Title: Zscan4f (Zinc finger and SCAN domain containing protein 4F), Mus musculus

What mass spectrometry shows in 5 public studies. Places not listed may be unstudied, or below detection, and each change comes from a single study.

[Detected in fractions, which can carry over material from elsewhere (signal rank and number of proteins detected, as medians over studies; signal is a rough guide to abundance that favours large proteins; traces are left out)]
• early differentiated embryonic stem cells, chromatin [no. 1000 of 4200 (1 study)]

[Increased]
• mouse embryonic stem cell lines cultured in 2i medium without feeders; NOD vs B6 strain background: 1.4x (n=9)
• mouse CCE embryonic stem cells; Lsd1 knockout vs wild type: 2.8x (n=4)

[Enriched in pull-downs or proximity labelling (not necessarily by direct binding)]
• streptavidin pull-downs from mouse embryonic stem cells stably expressing BirA* fusion proteins; BirA*-LSD1 pull-down vs BirA*-NLS, before retinoic acid: 5.5x (n=4)
• streptavidin pull-downs from mouse embryonic stem cells stably expressing BirA* fusion proteins; BirA*-LSD1 pull-down vs BirA*-NLS, retinoic acid for 24 h: 4.6x (n=4)

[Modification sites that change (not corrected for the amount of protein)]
• S3 phosphorylation (UID4368): mouse IB10 embryonic stem cells; 0.1 Gy X-rays vs unirradiated, 5 min after irradiation: 2.8x lower (n=6)
• S3 phosphorylation (UID4368): mouse IB10 embryonic stem cells; 1 Gy X-rays vs unirradiated, 5 min after irradiation: 2.4x lower (n=6)